PA14_39440 Cytochrome c domain-containing protein, Pseudomonas aeruginosa [A0A0H2ZA86]

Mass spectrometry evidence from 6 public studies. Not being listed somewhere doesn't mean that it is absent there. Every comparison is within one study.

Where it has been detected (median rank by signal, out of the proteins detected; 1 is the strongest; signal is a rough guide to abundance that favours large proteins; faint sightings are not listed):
pellicle biofilm | no. 900 of 1800 (1 study)
cultured cells | no. 1600 of 2700 (4 studies, 1500 to 1600)

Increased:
Pseudomonas aeruginosa UCBPP-PA14 cells in MOPS minimal medium; nutrient-replete growth vs 48 h nitrogen starvation: 1.6-fold (n=4)
Pseudomonas aeruginosa PA14 liquid cultures; 6 h vs 1 h of growth: 1.7-fold (n=4)